Pseudomonas aeruginosa flgA Flagella basal body P-ring formation protein FlgA [A0A0H2ZE75]

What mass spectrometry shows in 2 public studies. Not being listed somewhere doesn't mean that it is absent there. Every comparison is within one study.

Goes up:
nutrient-replete growth vs 48 h nitrogen starvation, in Pseudomonas aeruginosa UCBPP-PA14 cells in MOPS minimal medium: 3.4-fold (n=4)

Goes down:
SsoPox W263I lactonase vs inactive SsoPox 5A8, in Pseudomonas aeruginosa PA14 cultures: 4.5-fold (n=4)
SsoPox W263I plus GcL lactonases vs inactive SsoPox 5A8, in Pseudomonas aeruginosa PA14 cultures: 3.4-fold (n=4)